== Ser-Tyr ==

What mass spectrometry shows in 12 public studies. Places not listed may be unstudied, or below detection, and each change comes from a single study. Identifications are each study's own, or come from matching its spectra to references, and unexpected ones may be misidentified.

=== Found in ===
* cultured cells (Amycolatopsis japonicum)  1 study
* cultured cells (Eggerthella lenta)  1 study
* cultured cells (Fusobacterium nucleatum)  1 study
* blood plasma (Homo sapiens)  1 study
* jejunum lumen (Homo sapiens)  1 study
* intestinal lumen (Homo sapiens)  1 study
* stool (Homo sapiens)  1 study
* A549 cells (Homo sapiens)  1 study
* A549 cells (Homo sapiens with Rickettsia parkeri)  1 study
* blood serum (Homo sapiens)  1 study
* cultured cells (Lacticaseibacillus casei)  1 study
* small intestinal content (Mus musculus)  1 study
* blood plasma (Mus musculus)  1 study
* cecal contents (Mus musculus)  1 study
* cecal contents (Mus musculus with Eggerthella lenta)  1 study
* large intestine contents (Mus musculus)  1 study
* large intestine contents (Mus musculus with Eggerthella lenta)  1 study
* small intestine contents (Mus musculus)  1 study
* small intestine contents (Mus musculus with Eggerthella lenta)  1 study
* gonad (Palaemon serratus)  1 study
* hepatopancreas (Palaemon serratus)  1 study

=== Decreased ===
* male vs female gonads — gonads of adult male Palaemon serratus prawns vs gonads of adult female Palaemon serratus prawns — 26-fold (n=10)